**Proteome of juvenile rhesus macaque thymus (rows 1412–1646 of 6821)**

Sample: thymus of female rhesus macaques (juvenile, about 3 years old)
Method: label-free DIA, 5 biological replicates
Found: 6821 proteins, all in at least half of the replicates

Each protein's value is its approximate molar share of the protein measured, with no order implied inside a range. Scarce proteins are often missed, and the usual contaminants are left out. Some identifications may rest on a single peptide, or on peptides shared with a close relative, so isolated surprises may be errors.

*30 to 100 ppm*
A0A0H4LVA9 (Immunglobulin light chain variable region); A0A1D5Q043; A0A1D5Q2M3; A0A1D5Q4F9; A0A1D5Q6M9; A0A1D5Q7N3; A0A1D5Q8L9; A0A1D5QAU7.
A0A1D5QBF8; A0A1D5QCM6; A0A1D5QD87; A0A1D5QDQ9; A0A1D5QG24; A0A1D5QG28; A0A1D5QU77; A0A1D5R0P8.
A0A1D5R0R4; A0A1D5R3E6; A0A1D5R3Z1; A0A1D5R5X7; A0A1D5R6B2; A0A1D5R6H8; A0A1D5R7L9; A0A1D5RDD4.
A0A1D5RGV4; A0A1D5RIU6; A0A1D5RL27; ABCB8 (Mitochondrial potassium channel ATP-binding subunit); ABCE1 (ATP-binding cassette sub-family E member 1); ABCF1 (ATP binding cassette subfamily F member 1); ABI1 (Abl interactor 1); ACTL6A (Actin-like protein 6A).
ADK (Adenosine kinase); ADSS2 (Adenylosuccinate synthetase isozyme 2); AMBP (Protein AMBP); AP1B1 (AP complex subunit beta); AP2B1 (AP complex subunit beta); AP2S1 (AP-2 complex subunit sigma); AP4S1 (AP complex subunit sigma); APOD (Apolipoprotein D).
ARHGAP9 (Rho GTPase-activating protein 9 isoform 1); ARL2 (ADP-ribosylation factor-like protein 2); ASAH1 (Acid ceramidase); ASCC3 (Activating signal cointegrator 1 complex subunit 3); ATL3 (Atlastin GTPase 3); ATP6V1G1 (V-type proton ATPase subunit G); BCAM (Basal cell adhesion molecule); BGN (Biglycan).
BTF3L4 (Transcription factor BTF3); C3orf10 (Protein BRICK1); C4B (Complement C4-B preproprotein); CAB39 (Calcium-binding protein 39); CAMK4 (Calcium/calmodulin-dependent protein kinase type IV); CAPN2 (Calpain-2 catalytic subunit); CD2BP2 (CD2 cytoplasmic tail binding protein 2); CD302 (Lymphocyte antigen 75).
CDV3 (Protein CDV3 homolog isoform b); CENPV (Centromere protein V); CFAP99 (Cilia and flagella associated protein 99); CFDP1 (Craniofacial development protein 1); CGGBP1 (CGG triplet repeat-binding protein 1); CHMP1B (Charged multivesicular body protein 1b); CISD2 (CDGSH iron-sulfur domain-containing protein 2); CLTCL1 (Clathrin heavy chain).
CNP (2',3'-cyclic-nucleotide 3'-phosphodiesterase); COPG1 (Coatomer subunit gamma); CORO1C (Coronin); CORO7 (Coronin); CPNE3 (Copine-3); CSNK2B (Casein kinase II subunit beta); CTSC (Dipeptidyl peptidase 1); CTTN (Src substrate cortactin).
CYB5B (Cytochrome b5 type B); CZIB (CXXC motif containing zinc binding protein); DC-SIGN (Putative mannose-binding C-type lectin); DCXR (L-xylulose reductase); DDAH2 (DDAH family member 2, ADMA-independent); DENR (Density-regulated protein); DHRS1 (Dehydrogenase/reductase SDR family member 1); DHRS4 (Dehydrogenase/reductase SDR family member 4).
DICER1 (Endoribonuclease Dicer); DNAJA1 (DnaJ homolog subfamily A member 1); DPM1 (Dolichol-phosphate mannosyltransferase subunit 1); EGK_00555 (ADP-ribosylhydrolase ARH3); EGK_01256 (26S proteasome non-ATPase regulatory subunit 4); EGK_01687 (40S ribosomal protein S25); EGK_01803 (ADP-ribosylation factor-like protein 8A); EGK_02495 (Protein CGI-301).
EGK_03108 (NADH dehydrogenase [ubiquinone] 1 alpha subcomplex subunit 6); EGK_06152 (T-cell surface glycoprotein CD5); EGK_07387 (Tenascin); EGK_07479 (Structural maintenance of chromosomes protein); EGK_08042 (Myb-binding protein 1A); EGK_08732 (Signal transducer and activator of transcription); EGK_08829 (Formin like 1); EGK_09507 (AFG3-like protein 2).
EGK_09713 (Asparagine--tRNA ligase, cytoplasmic); EGK_10732 (Translocase of outer mitochondrial membrane 40); EGK_12687 (Integrin alpha-L); EGK_17820 (Perilipin); EGK_17835 (Ras GTPase-activating-like protein IQGAP1); EGK_19091 (Carbonic anhydrase); EGK_20889 (Malignant T cell-amplified sequence 1); EIF2S2 (Eukaryotic translation initiation factor 2 subunit 2).
EIF3B (Eukaryotic translation initiation factor 3 subunit B); ENSA (Alpha-endosulfine); EPB41L2 (Erythrocyte membrane protein band 4.1 like 2); F6PTJ8; F6QPG9; F6RSH7; F6SAK8; F6V1V5 (Uncharacterized protein).
F6VB85; F6W1N3; F6Z6Q9; F7CSP8; F7CYX8; F7FA51; F7G0J9; F7GJF0.
F7GXQ7; F7H0J5; F7HAK4; F7HI62 (Microtubule-associated proteins 1A/1B light chain 3B); F7HSJ3; FNBP1 (Formin binding protein 1); FXR1 (RNA-binding protein FXR1); GAK (Cyclin-G-associated kinase).
GART (Trifunctional purine biosynthetic protein adenosine-3); GIMAP5 (GTPase, IMAP family member 5); GLYR1 (Cytokine-like nuclear factor N-PAC); GMPR2 (GMP reductase); GPSM3 (G protein signaling modulator 3); GPX3 (Glutathione peroxidase); GRK2 (G protein-coupled receptor kinase); GRPEL1 (GrpE protein homolog).
GSPT1 (G1 to S phase transition 1); GSTT1 (glutathione transferase); GTF2B (Transcription initiation factor IIB); GZMB (Granzyme B); HAGH (Hydroxyacylglutathione hydrolase, mitochondrial); HARS1 (Histidine--tRNA ligase, cytoplasmic); HSPH1 (Heat shock protein 105 kDa); IARS2 (Isoleucine--tRNA ligase, mitochondrial).
ITGB5 (Integrin beta); KDM1A (Lysine-specific histone demethylase); LETM1 (Mitochondrial proton/calcium exchanger protein); LGALS17C (Galectin); LGALS3 (Galectin); LOC114669765 (Sulfotransferase); LOC702046 (Serpin B6); LOC706634 (glutathione transferase).
LOC715706 (Schlafen family member 13); LYPLA2 (palmitoyl-protein hydrolase); MACROH2A2 (Core histone macro-H2A); MAOB (Amine oxidase); MGMT (Methylated-DNA--protein-cysteine methyltransferase); MKLN1 (Muskelin); MPC1 (Mitochondrial pyruvate carrier); MPP1 (55 kDa erythrocyte membrane protein).
MTA3 (Metastasis associated 1 family member 3); MTDH (Metadherin); MYADM (Myeloid-associated differentiation marker); NDUFB3 (NADH dehydrogenase [ubiquinone] 1 beta subcomplex subunit 3); NDUFB6 (NADH dehydrogenase [ubiquinone] 1 beta subcomplex subunit 6); NPLOC4 (Nuclear protein localization protein 4 homolog); OAS2 (2'-5' oligoadenylate synthase); OGT (UDP-N-acetylglucosamine--peptide N-acetylglucosaminyltransferase 110 kDa subunit).
OSGEP (N(6)-L-threonylcarbamoyladenine synthase); OVGP1 (Methylosome protein WDR77); PAFAH1B2 (Platelet-activating factor acetylhydrolase IB subunit alpha2); PCCA (Propionyl-CoA carboxylase alpha chain, mitochondrial); PCCB (Propionyl-CoA carboxylase beta chain, mitochondrial); PECAM1 (Platelet endothelial cell adhesion molecule); PITPNA (Phosphatidylinositol transfer protein alpha isoform); PLP2 (Proteolipid protein 2).
PPIE (Peptidyl-prolyl cis-trans isomerase E); PPM1G (Protein phosphatase 1G); PPP1CB (Serine/threonine-protein phosphatase); PPP2R2A (Serine/threonine-protein phosphatase 2A 55 kDa regulatory subunit B); PRDX4 (thioredoxin-dependent peroxiredoxin); PRPF6 (Pre-mRNA-processing factor 6); PSMC6 (26S proteasome regulatory subunit 10B); PSMD7 (26S proteasome non-ATPase regulatory subunit 7).
PTP4A1 (protein-tyrosine-phosphatase); PURB (Purine rich element binding protein B); RAB10 (small monomeric GTPase); RAB8B (small monomeric GTPase); RAD21 (RAD21 cohesin complex component); RAE1 (Rae1 protein homolog); RANBP2 (E3 SUMO-protein ligase RanBP2); RARS1 (Arginine--tRNA ligase, cytoplasmic).
RBM6 (RNA binding motif protein 6); RNPEP (Aminopeptidase B); RPA2 (Replication protein A 32 kDa subunit); RPA3 (Replication protein A 14 kDa subunit); RPRD1B (Regulation of nuclear pre-mRNA domain-containing protein); RSL1D1 (Ribosomal L1 domain-containing protein 1); RTCA (RNA 3'-terminal phosphate cyclase); SACM1L (Phosphatidylinositol-3-phosphatase SAC1).
SEC22B (Vesicle-trafficking protein SEC22b); SERPINB1 (Leukocyte elastase inhibitor); SERPINC1 (Antithrombin-III); SF3B4 (Splicing factor 3B subunit 4); SH3KBP1 (SH3 domain-containing kinase-binding protein 1); SLAMF1 (Signaling lymphocytic activation molecule); SMARCA2 (SWI/SNF related, matrix associated, actin dependent regulator of chromatin, subfamily a, member 2); SMARCB1 (SWI/SNF-related matrix-associated actin-dependent regulator of chromatin subfamily B member 1).
SMARCC1 (SWI/SNF related, matrix associated, actin dependent regulator of chromatin subfamily c member 1); SMARCC2 (SWI/SNF complex subunit SMARCC2 isoform b); SNRNP40 (U5 small nuclear ribonucleoprotein 40 kDa protein); SNRPE (Small nuclear ribonucleoprotein E); SNW1 (SNW domain-containing protein 1); SQOR (Sulfide:quinone oxidoreductase, mitochondrial); SUGT1 (Protein SGT1 homolog); SYNGR2 (Synaptogyrin).
SYNRG (Synergin gamma); TCOF1 (Treacle ribosome biosis factor 1); TENT2 (polynucleotide adenylyltransferase); THEM4 (Acyl-coenzyme A thioesterase THEM4); TIAL1 (Nucleolysin TIAR); TMED10 (Transmembrane emp24 domain-containing protein 10); TMOD1 (Tropomodulin 1); TSN (Translin).
U2SURP (U2 snRNP-associated SURP motif-containing protein); UCHL1 (Ubiquitin carboxyl-terminal hydrolase); UFC1 (Ubiquitin-fold modifier-conjugating enzyme 1); UFD1 (Ubiquitin recognition factor in ER associated degradation 1); UPF1 (Regulator of nonsense transcripts 1); VPS29 (Vacuolar protein sorting-associated protein 29); WASF2 (Wiskott-Aldrich syndrome protein family member); WBP11 (WW domain-binding protein 11).
XPO1 (Exportin-1); XRN2 (5'-3' exoribonuclease); ZNF428 (Zinc finger protein 428).